**Znf512 – Zinc finger protein 512, Mus musculus**

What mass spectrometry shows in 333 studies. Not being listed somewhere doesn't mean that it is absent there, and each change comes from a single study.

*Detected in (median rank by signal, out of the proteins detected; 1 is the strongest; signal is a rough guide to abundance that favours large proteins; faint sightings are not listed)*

cortical neurons (Mus musculus with West Nile virus)	#470 of 4800 (1 study)
calvarial osteoblasts	#650 of 4800 (1 study)
embryo head	#820 of 7400 (1 study)
lung tumor	#790 of 4400 (1 study)
cortical neurons	#880 of 5200 (8 studies, middle half 740 to 1100)
glomerular endothelial cells	#890 of 4000 (1 study)
inhibitory forebrain neurons	#880 of 3800 (1 study)
B cells	#1100 of 6000 (3 studies, 800 to 4700)
retina	#970 of 4500 (12 studies, middle half 720 to 1400)
neural retina	#1200 of 6200 (2 studies, 670 to 1600)
mesangial cells	#880 of 3500 (1 study)
forebrain excitatory neurons	#1100 of 4700 (1 study)
natural killer cells	#1100 of 4600 (2 studies, 560 to 1600)
retinal progenitor cells	#1100 of 4700 (1 study)
forebrain	#1500 of 7600 (1 study)
naive CD8+ T cells	#1200 of 4700 (2 studies, 1100 to 1300)
preMegE bone marrow progenitors	#1200 of 4200 (1 study)
marginal zone B cells	#1300 of 4900 (1 study)
brain endothelial cells	#1200 of 4300 (5 studies, 1100 to 2400)
splenic marginal zone B cells	#1300 of 4900 (1 study)
kidney glomerulus	#1800 of 8800 (1 study)
glomeruli	#1900 of 9700 (1 study)
dentate gyrus granule cell layer	#1200 of 3700 (1 study)
spleen B cells	#1500 of 5900 (2 studies, 1300 to 1800)
CD4+ T cells	#1700 of 7100 (6 studies, 590 to 4000)
microglia	#1800 of 6300 (7 studies, 690 to 2900)
spermatogonia	#1700 of 5900 (2 studies, 1600 to 1800)
MutuDC cells	#1800 of 6400 (1 study)
pluripotent stem cells	#1900 of 7000 (1 study)
T cells	#1800 of 6100 (3 studies, 980 to 4500)
mIMCD-3 cells	#1600 of 4700 (1 study)
peritoneal macrophages	#1900 of 6800 (1 study)
spinal cord stem cell cultures	#1700 of 4900 (1 study)
nucleus pulposus	#1600 of 4300 (1 study)
preCFU-E bone marrow progenitors	#1600 of 4400 (1 study)
GT1-7 cells	#1600 of 4200 (1 study)
naive CD4+ T cells	#1500 of 3500 (4 studies, 1100 to 2500)
peritoneal exudate cells	#1800 of 4700 (1 study)
activated CD4+ T cells	#1800 of 4600 (2 studies, 1700 to 1900)
circle of Willis	#1600 of 4000 (1 study)
ovary	#2000 of 5900 (1 study)
liver endothelial cells	#1700 of 4100 (1 study)
podocytes	#2000 of 5500 (2 studies, 1100 to 2800)
primary neurons	#2600 of 9200 (1 study)
glomerulus	#1900 of 5100 (4 studies, 1600 to 2800)
tendon	#1600 of 3600 (1 study)
hepatoma cells	#2600 of 8600 (1 study)
MH22a cells	#2200 of 6300 (1 study)
olfactory bulb	#2000 of 5200 (2 studies)
alveolar type 2 cells	#1700 of 3700 (1 study)
cerebellum	#2100 of 5500 (9 studies, middle half 1800 to 2300)
Neuro-2a cells	#2300 of 6900 (3 studies, 1300 to 2600)
NSC-34 cells	#2300 of 6300 (1 study)
lung neutrophils	#1800 of 3800 (1 study)
cortical GFP-negative cells	#1800 of 3900 (2 studies, 1700 to 2000)
spermatocytes	#2500 of 7000 (1 study)
CD8+ T cells	#2500 of 6700 (9 studies, middle half 1700 to 4000)
forearm bone	#2400 of 6400 (1 study)
activated B cells	#2700 of 7800 (2 studies, 2500 to 2900)
thymus	#2800 of 7900 (2 studies, 2700 to 2800)
blood progenitor cells	#2800 of 8300 (1 study)
ML-1 cells	#2700 of 7100 (1 study)
thalamus	#3000 of 8800 (1 study)
E0771 cells	#2400 of 6000 (1 study)
heart left ventricle	#2300 of 5100 (1 study)
anterior presomitic mesoderm	#2800 of 7500 (1 study)
MEF cells	#2300 of 5100 (1 study)
head	#2500 of 5800 (1 study)
CGR8 cells	#2500 of 6000 (1 study)
posterior presomitic mesoderm	#2800 of 7400 (1 study)
colon epithelial cells	#2800 of 7300 (2 studies, 2500 to 3100)
cultured microglia	#2800 of 7000 (1 study)
pelvis	#2600 of 6100 (1 study)
right atrium	#2500 of 5500 (2 studies, 2200 to 2700)
embryo	#2600 of 5700 (1 study)
striatum	#2700 of 6100 (4 studies, 2200 to 4000)
small intestine	#2500 of 5200 (1 study)
gastruloids	#2500 of 5000 (1 study)
muscle stem cells	#2700 of 5900 (2 studies, 1700 to 3600)
femur	#2800 of 6200 (1 study)
fibroblasts	#2800 of 6400 (2 studies, 2400 to 3200)
cardiac outflow tract	#2800 of 6200 (1 study)
prefrontal cortex	#2700 of 5600 (4 studies, 2400 to 3200)
intestinal epithelial cells	#3000 of 7300 (1 study)
peritoneal mast cells	#2400 of 4700 (1 study)
splenic red pulp macrophages	#2900 of 6400 (1 study)
brain	#2900 of 6300 (22 studies, middle half 2100 to 3500)
bone marrow inflammatory monocytes	#2900 of 6700 (1 study)
LM3 cells	#2700 of 5800 (1 study)
neural stem cells	#2000 of 3100 (3 studies, 860 to 2000)
hippocampus	#2900 of 6500 (11 studies, middle half 2400 to 3200)
lymph node T cells	#3000 of 7000 (1 study)
right ventricle	#2600 of 4900 (3 studies, 1900 to 3300)
cortico-hippocampal neurons	#2300 of 4000 (1 study)
cerebral cortex	#2900 of 6300 (7 studies, 670 to 4300)
left atrium	#2700 of 5300 (2 studies, 2400 to 2900)
bone marrow pro/pre-B cells	#2400 of 4200 (1 study)
bEnd.3 cells	#2700 of 5300 (2 studies, 2500 to 2900)
KP-1 cells	#2200 of 3600 (1 study)
induced regulatory T cells	#2300 of 3800 (1 study)
Th2 cells	#3200 of 7200 (2 studies, 3100 to 3300)
somites	#3300 of 7500 (1 study)
spleen	#3300 of 7800 (6 studies, 1800 to 4200)
Th17 cells	#3000 of 6000 (1 study)
colon epithelium (Mus musculus with Citrobacter rodentium)	#3000 of 6300 (1 study)
cardiomyocytes	#2900 of 5800 (2 studies, 2200 to 3600)
cancer-associated fibroblasts	#2800 of 5500 (1 study)
Ba/F3 cells	#2800 of 5300 (2 studies, 2300 to 3300)
muscle-tendon junction	#2200 of 3400 (1 study)
thoracic aorta	#3400 of 7900 (1 study)
embryonic stem cells	#2700 of 5000 (21 studies, middle half 2300 to 2900)
spinal cord neural stem cells	#2900 of 5400 (1 study)
Hepa 1-6 cells	#3400 of 7800 (1 study)
heart	#2600 of 4500 (10 studies, middle half 2300 to 3500)
dorsal root ganglion	#3500 of 7900 (3 studies, 2000 to 4200)
left ventricle	#2700 of 4900 (4 studies, 2100 to 3600)
embryonic fibroblasts	#3100 of 6000 (10 studies, middle half 2800 to 3600)
lung	#3000 of 5800 (13 studies, middle half 2600 to 3700)
intestinal crypts	#2600 of 4100 (1 study)
spinal cord macrophages	#3700 of 8400 (1 study)
cortical cultures	#2600 of 4200 (1 study)
hippocampal CA pyramidal cell layer	#2500 of 3800 (1 study)
hypothalamus	#3300 of 6700 (4 studies, 1900 to 3800)
mast cells	#3300 of 6600 (1 study)
immortalized bone marrow-derived macrophages	#3300 of 6300 (1 study)
BMA3.1A7 cells	#3100 of 5500 (1 study)
B16 cells	#3100 of 5600 (1 study)
kidney	#3400 of 6600 (11 studies, middle half 3000 to 3500)
mini-oocytes	#3300 of 6000 (1 study)
AML cells	#3100 of 5600 (1 study)
cortical cultures (Mus musculus with Human alphaherpesvirus 1)	#2700 of 4100 (1 study)
hippocampal neurons	#3600 of 7300 (2 studies, 3500 to 3800)
RAW264.7 cells	#3200 of 5300 (3 studies, 2700 to 3400)
liver-recruited macrophages	#3000 of 4600 (1 study)
BV-2 cells	#3700 of 7100 (2 studies)
cytotoxic T cells	#3600 of 6700 (4 studies, 3300 to 3800)
liver sinusoidal endothelial cells	#3600 of 6500 (1 study)
hematopoietic progenitor cells	#3600 of 6600 (1 study)
NIH-3T3 cells	#3700 of 6800 (1 study)
testis	#4300 of 8900 (2 studies, 3300 to 5200)
aorta	#3100 of 4800 (1 study)
J774A.1 cells	#3500 of 5900 (1 study)
primary myoblasts	#3300 of 5000 (2 studies, 2500 to 4100)
pancreatic islets	#3600 of 5900 (3 studies, 3200 to 3700)
diaphragm	#3700 of 6100 (1 study)
round spermatids	#3900 of 7000 (1 study)
bone marrow-derived macrophages	#3700 of 6300 (4 studies, 3500 to 4200)
astrocytes	#3800 of 6200 (1 study)
B16-F10 cells	#4100 of 7400 (1 study)
sciatic nerve	#4000 of 7000 (3 studies, 3700 to 4000)
blood myeloid cells	#3700 of 6000 (1 study)
tenocytes	#3800 of 6200 (1 study)
MIN6 cells	#4400 of 8300 (1 study)
paw skin	#4100 of 6900 (2 studies, 3600 to 4700)
LLC cells	#3700 of 5500 (1 study)
γδT17 cells	#3900 of 6100 (1 study)
gonadal adipose tissue	#4000 of 6400 (1 study)
liver	#4500 of 7900 (7 studies, 1900 to 5600)
IMG microglial cells	#4400 of 7700 (2 studies, 3700 to 5200)
cortical astrocytes	#4100 of 6500 (1 study)
pancreatic epithelial cells	#3800 of 5400 (1 study)
stomach	#4600 of 7700 (3 studies, 4000 to 4700)
C2C12 cells	#4500 of 7200 (1 study)
subcutaneous white adipose tissue	#4500 of 7100 (2 studies, 3800 to 5200)
pancreatic cancer cells	#4600 of 7100 (1 study)
kidney tubules	#4500 of 6600 (1 study)
large intestine	#4800 of 7300 (1 study)
colon	#5100 of 7500 (3 studies, 2200 to 5600)
intestine	#5400 of 8000 (1 study)
subcutaneous adipose tissue	#5600 of 8700 (1 study)
visceral adipose tissue	#5700 of 8700 (1 study)

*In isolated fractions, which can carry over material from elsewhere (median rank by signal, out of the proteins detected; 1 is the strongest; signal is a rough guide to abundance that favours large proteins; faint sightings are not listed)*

forebrain excitatory neurons, nucleus	#190 of 2100 (1 study)
brain, pericentric heterochromatin	#260 of 2800 (1 study)
pluripotent stem cells, chromatin	#370 of 5600 (1 study)
leptotene/zygotene spermatocytes, chromatin	#220 of 1700 (1 study)
early differentiated embryonic stem cells, chromatin	#450 of 4200 (1 study)
epiblast stem cells, chromatin	#540 of 4000 (1 study)
embryonic stem cells, nucleus	#630 of 4900 (2 studies, 500 to 760)
embryonic stem cells, chromatin	#540 of 3400 (6 studies, 430 to 1200)
C2C12 cells, nucleus	#810 of 5800 (1 study)
induced regulatory T cells, cell surface	#680 of 2400 (1 study)
retina outer nuclear layer, outer nuclear layer	#900 of 3200 (1 study)
cortical neuron soma, soma	#1400 of 5800 (1 study)
brain microvessels, microvascular fragments	#2000 of 9100 (1 study)
cerebral cortex, synaptoneurosomes	#2000 of 8600 (1 study)

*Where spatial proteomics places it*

nucleus, including nuclear pore complex	cortical neurons
nucleus	liver
nuclear chromatin	E14TG2a cells
chromatin	E14TG2a cells

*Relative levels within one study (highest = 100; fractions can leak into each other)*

microglia 100, cultured microglia 10, BV-2 cells 4
cerebellum 100, cerebral cortex 45, hippocampus 39
brain 100, kidney 57, liver 42
heart 100, small intestine 77, brain 69, lung 49, down to bone marrow 18
fractions of neural stem cells: nucleus 100, whole 54, cytosol 4
cerebellum 100, olfactory bulb 89, striatum 67, tectum 61, down to frontal cortex 42
fractions of 4T1 cells: motile vesicles 100, 2800 g pellet 23, large extracellular vesicles 20, blebbisomes 19, down to small extracellular vesicles 17

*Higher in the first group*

primary B cells from mouse lymph nodes, activated in culture; rapamycin vs no rapamycin, both with anti-IgM + anti-CD40 + IL-4: 1.6x (n=3)
mouse Ba/F3 cells expressing FLT3-ITD with the insertion in the juxtamembrane domain; quizartinib (24 h) vs untreated: 1.6x (n=4)
mouse embryonic fibroblasts and early iPSC colonies during reprogramming with Yamanaka factors; CYLD-deficient vs wild-type, day 3 of reprogramming: 1.5x (n=3)
mouse embryonic fibroblasts and early iPSC colonies during reprogramming with Yamanaka factors; CYLD-deficient vs wild-type, day 4 of reprogramming: 2x (n=3)
mouse embryonic fibroblasts and early iPSC colonies during reprogramming with Yamanaka factors; day 3 vs day 0 of reprogramming, CYLD-deficient: 1.6x (n=3)
mouse embryonic stem cells (E14TG2a) differentiated towards epiblast-like cells; 48 h of epiblast-like cell induction vs untreated: 1.5x (n=4)
mouse embryonic stem cells (E14TG2a) differentiated towards epiblast-like cells; 72 h of epiblast-like cell induction vs untreated: 2.1x (n=4)
mouse E14Tg2a embryonic stem cells; serum/LIF steady state vs 2iL ground state: 2.7x (n=3)
mouse E14Tg2a embryonic stem cells; epiblast-like stem cells (72 h) vs 2iL ground state: 3x (n=3)
mouse E14Tg2a embryonic stem cells; 2iL to serum/LIF for 3 days vs 2iL: 2.2x (n=3)
mouse E14Tg2a embryonic stem cells; 2iL to serum/LIF for 7 days vs 2iL: 1.8x (n=3); this study has 2 more such comparisons
mouse E14 embryonic stem cells; mTOR inhibitor (48 h) vs untreated: 1.7x (n=3)
mouse embryonic stem cell-derived gastruloids; 96 h vs 0 h: 1.8x (n=3)

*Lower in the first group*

primary B cells from mouse lymph nodes, activated in culture; LPS + IL-4 stimulation vs naive: 3.2x (n=3)
primary B cells from mouse lymph nodes; activated vs naive: 2.6x (n=3)
CD19+ B cells sorted from lymph nodes of adult C57BL/6 mice; LPS and IL-4 (24 h) vs naive: 2.2x (n=3)
splenic CD23+ B cells from mice, purified and stimulated in vitro; TLR9 ligand added vs none, in wild-type B cells stimulated with anti-IgM and anti-CD40: 1.3x (n=4)
B cells purified from lymph nodes of adult C57BL/6 mice; anti-CD40 (40 h) vs naive: 1.8x (n=3)
B cells purified from lymph nodes of adult C57BL/6 mice; anti-CD40 + IL-4 (40 h) vs naive: 3.8x (n=3)
B cells purified from lymph nodes of adult C57BL/6 mice; anti-IgM (40 h) vs naive: 5.3x (n=3)
B cells purified from lymph nodes of adult C57BL/6 mice; anti-IgM + anti-CD40 (40 h) vs naive: 7.7x (n=3); this study has 2 more such comparisons
brain of C57BL/6J mice; 4 weeks vs 1 week of age: 2x (n=9)
primary CD4+ T cells from mice transduced with an empty vector; CD3/CD28 activation for 48 h vs non-stimulated, empty vector: 1.7x (n=4)
CD8+ T cells from wild-type mice; CD3/CD28 stimulation for 48 h vs not stimulated, Foxk1 knockout: 4.6x (n=4)
mini-gut organoids grown from mouse Lgr5+ intestinal stem cells in Matrigel; differentiated enterocyte-like state (Wnt inhibition with IWP-2) vs crypt-like state (Wnt stimulation with CHIR99021): 2.2x (n=3)
mini-gut organoids grown in Matrigel from mouse Lgr5+ intestinal stem cells; differentiated (Wnt inhibition, IWP-2) vs crypt-like (Wnt stimulation, CHIR99021): 2.1x (n=3)
kidney of C57BL/6J mice; 4 weeks vs 1 week of age: 2x (n=10)
quiescent primary lung fibroblasts from mice, grown to confluence in culture; 450 mOsm/l medium vs 350 mOsm/l control, both at 37 °C: 1.4x (n=2)
cultured primary mouse mast cells; IL-4 and IL-33 vs untreated: 1.8x (n=4)
cultured primary mouse mast cells; IgE, IL-4 and IL-33 vs untreated: 2x (n=4)
mouse embryonic fibroblast (MEF) cells; osmotic stress (sucrose 450 mosm/L, 24 h) vs control medium, both mock transfected: 1.6x (n=5)
mouse embryonic fibroblast (MEF) cells; osmotic stress (sucrose 450 mosm/L, 24 h) vs control medium, both Bpgm knockdown: 1.5x (n=5)
naive CD4+ T cells purified from spleens of mice; 24 h activation with anti-CD3/CD28 vs resting, young mice: 3x (n=3)
oocytes isolated from mouse ovaries; postnatal day 5 vs day 2: 6.4x (n=6)
pancreatic islets of female mice; beta-cell Vps41 knockout vs floxed control: 1.7x (n=3)
sorted male germ cells from mouse testis; zygotene vs leptotene spermatocytes: 3.6x (n=3)
flow-sorted splenic CD4+ T cells from Plasmodium chabaudi-infected mice at day 6 of infection; activated (CD11a-positive) vs control (CD11a-negative) CD4+ T cells, in P2rx7 knockout mice: quantified only in P2rx7-/- control (n=3)

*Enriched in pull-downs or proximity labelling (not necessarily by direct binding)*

anti-HA pull-downs from mouse B3 pre-B cells; HA-IKZF1 wild-type pull-down vs control cells pull-down: 31x (n=3)
brain tissue of wild-type and R6/2 Huntington's disease model mice, co-immunoprecipitation; anti-RBM5 rabbit antibody pull-down vs no-antibody control, wild type: quantified only in WT RBM5 rabbit Ab (n=4)
BioID streptavidin pull-downs from cultured mouse cortical neurons; MECP2 BioID pull-down vs luciferase BioID control: 2.9x (n=3)
affinity pull-downs from cultured mouse cells; FUS pull-down vs control pull-down: 4.3x (n=4)
anti-FLAG pull-downs from mouse embryonic fibroblasts; HDAC1-FLAG pull-down vs control pull-down: 3.1x (n=4)
mitotic lysate pellet of metaphase-arrested mouse E14Tg2a embryonic stem cells; flow-sorted mitotic chromosomes vs mitotic lysate pellet: 4.2x (n=3)
anti-FLAG pull-downs from nuclear extracts of mouse embryonic stem cells; Flag-SUZ12-L pull-down vs untagged Suz12 knockout: quantified only in SUZ12-L rescue (n=3)
GST pull-downs from nuclear extracts of livers of adult male C57BL/6N mice; GST-Zfp697 pull-down vs GST alone: quantified only in GST-Zfp697 (n=3)
anti-FLAG pull-downs from nuclear extracts of mouse P19 cells expressing Trnp1; FLAG-Trnp1 pull-down vs untagged Trnp1 control: 2.8x (n=3)

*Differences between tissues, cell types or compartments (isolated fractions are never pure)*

extracellular vesicles from mouse 4T1 breast cancer cells; MoVes vs small EVs: 5.6x higher (n=3)
extracellular vesicles from mouse 4T1 breast cancer cells; MoVes vs large EVs: 4.2x higher (n=3)
Mus musculus brain; pericentric heterochromatin vs whole nuclei, brain: 140x higher (n=3)
Mus musculus; brain capillary fraction vs whole brain lysate: 1.8x higher (n=4)
Mus musculus; isolated brain endothelial cells vs full brain tissue: 4.6x higher (n=4)
Mus musculus; cerebellum vs frontal cortex: 2.3x higher (n=8)
Mus musculus; GFP-positive interneurons vs GFP-negative cells, both from sham mice: 1.9x higher (n=6)
Mus musculus; GFP-positive interneurons vs GFP-negative cells, both sham: 1.5x higher (n=6)
Mus musculus; dentate gyrus granule cells vs CA pyramidal cells: 3.8x higher (n=2)
Mus musculus; dorsal spinal cord vs dorsal root ganglia: 1.5x lower (n=6)
Mus musculus; kidney vs brain: 1.8x lower (n=2)
Mus musculus; liver vs brain: 2.4x lower (n=2)
Mus musculus nuclear extract; lung vs liver, ZT10: 2.6x higher (n=3)
mouse neural stem cells; nucleus vs whole cell input: 1.8x higher (n=4)
mouse neural stem cells; nucleus vs cytosol: 24x higher (n=4)
Mus musculus; preCFU-E vs preMegE, both wild type: 1.7x lower (n=3)
Mus musculus; outer nuclear layer vs photoreceptor segments, in control mice: 5.6x higher (n=6)
heart tissue of mice; right atrium vs right ventricle: 1.8x higher (n=3)
soleus muscle of mice, dissected into parts; tendon vs central muscle: 4.7x higher (n=4)
soleus muscle of mice, dissected into parts; tendon vs muscle-tendon junction: 2.4x higher (n=4)